C4B63_7g254 – Nucleoside diphosphate kinase 3 in Trypanosoma cruzi

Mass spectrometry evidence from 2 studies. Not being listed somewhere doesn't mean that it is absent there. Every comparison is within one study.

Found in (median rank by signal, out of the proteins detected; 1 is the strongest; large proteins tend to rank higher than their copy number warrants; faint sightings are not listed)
* cultured cells (Trypanosoma cruzi with Rattus norvegicus) | #890 of 3100 (1 study)
* trypomastigotes | #1000 of 2300 (1 study)
* cultured cells | #1400 of 3200 (1 study)

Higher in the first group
* Trypanosoma cruzi Sylvio X10 metacyclic trypomastigotes purified from culture vs Trypanosoma cruzi Sylvio X10 epimastigotes from axenic culture; metacyclic trypomastigotes vs epimastigotes: 2.7× (n=4)
* Trypanosoma cruzi Sylvio X10 amastigotes purified from infected H9-C2 cardiomyocyte cultures vs Trypanosoma cruzi Sylvio X10 epimastigotes from axenic culture; amastigotes vs epimastigotes: 1.9× (n=4)
* Trypanosoma cruzi Sylvio X10 cell culture-derived trypomastigotes from infected H9-C2 cardiomyocyte cultures vs Trypanosoma cruzi Sylvio X10 epimastigotes from axenic culture; cell-derived trypomastigotes vs epimastigotes: 3.9× (n=4)